**SDSL Isoform of A0A3Q2LE78, Serine dehydratase like, Equus caballus**

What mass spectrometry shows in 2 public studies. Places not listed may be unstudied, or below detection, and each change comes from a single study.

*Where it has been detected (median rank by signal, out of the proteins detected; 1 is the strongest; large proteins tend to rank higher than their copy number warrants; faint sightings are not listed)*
• left atrium: #1700 of 3100 (1 study)
• left ventricle: #1800 of 2700 (1 study)
• right atrium: #2400 of 3900 (2 studies, 1600 to 3100)